== GLYMA_20G191900 (Acyl-CoA-binding domain-containing protein) in Glycine max [A0A368UGF3] ==

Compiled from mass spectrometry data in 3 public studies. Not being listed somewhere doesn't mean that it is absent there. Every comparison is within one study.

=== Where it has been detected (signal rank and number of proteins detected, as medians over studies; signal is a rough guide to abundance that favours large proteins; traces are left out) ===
radicle; #1300 of 3100 (1 study)
leaf; #2200 of 7200 (1 study)
root; #2900 of 5500 (1 study)